# PA14_03580 (Putative putative transcriptional regulator), Pseudomonas aeruginosa

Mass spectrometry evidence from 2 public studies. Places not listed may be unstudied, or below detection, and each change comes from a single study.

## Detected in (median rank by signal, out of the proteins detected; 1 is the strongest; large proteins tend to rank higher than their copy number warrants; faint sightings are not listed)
• cultured cells | rank 2800 of 4400 (1 study)

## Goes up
• Pseudomonas aeruginosa PA14 liquid cultures; 6 h vs 1 h of growth: 1.6-fold (n=4)

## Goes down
• Pseudomonas aeruginosa UCBPP-PA14 cells in MOPS minimal medium; nutrient-replete growth vs 48 h nitrogen starvation: 3.1-fold (n=4)